**glutamine--fructose-6-phosphate transaminase (isomerizing) (GFPT2), Equus caballus [F6Z640]**

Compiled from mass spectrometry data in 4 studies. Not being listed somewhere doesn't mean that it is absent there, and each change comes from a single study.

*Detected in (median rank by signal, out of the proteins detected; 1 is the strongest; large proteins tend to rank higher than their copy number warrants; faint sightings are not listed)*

- articular cartilage	no. 530 of 3000 (1 study)
- myofibroblasts	no. 860 of 3200 (1 study)
- synovial fluid	no. 470 of 670 (1 study)
- deep digital flexor tendon	no. 2200 of 3900 (1 study)
- common digital extensor tendon	no. 2400 of 3800 (1 study)
- superficial digital flexor tendon	no. 2800 of 4600 (1 study)